== CTHT_0015350 (40S ribosomal protein s5-like protein), Chaetomium thermophilum [G0S1Z0] ==

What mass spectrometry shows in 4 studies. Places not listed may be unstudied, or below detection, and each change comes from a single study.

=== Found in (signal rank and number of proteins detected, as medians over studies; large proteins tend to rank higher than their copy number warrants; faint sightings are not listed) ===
- cultured cells: no. 29 of 5000 (1 study)
- mycelium: no. 200 of 3700 (1 study)

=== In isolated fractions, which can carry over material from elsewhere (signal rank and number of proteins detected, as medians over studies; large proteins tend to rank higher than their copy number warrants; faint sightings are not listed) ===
- cultured cells, high-molecular-weight SEC fractions: no. 39 of 3000 (1 study)

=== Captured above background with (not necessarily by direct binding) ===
- IgG-Sepharose TAP pull-outs from mycelium of Chaetomium thermophilum; Naa15 pull-down vs untagged wild-type control: 2.7-fold (n=3)